Title: tagln3b (Transgelin), Danio rerio

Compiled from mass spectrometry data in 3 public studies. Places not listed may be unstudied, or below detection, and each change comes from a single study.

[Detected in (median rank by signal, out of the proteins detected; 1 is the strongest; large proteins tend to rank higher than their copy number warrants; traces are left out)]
- PAC2 cells [no. 1200 of 6400 (1 study)]
- embryo [no. 2300 of 7700 (1 study)]
- larva [no. 3500 of 6000 (1 study)]

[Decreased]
- day 14 (stationary phase) vs day 8 (exponential phase), in zebrafish PAC2 embryonic cell line cultured cells: 1.7-fold (n=4)
- day 28 (late stationary phase) vs day 4 (early exponential phase), in zebrafish PAC2 embryonic cell line cultured cells: 4.3-fold (n=3)
- day 18 (early stationary phase) vs day 7 (mid-exponential phase), in zebrafish PAC2 embryonic cell line cultured cells: 3.3-fold (n=3)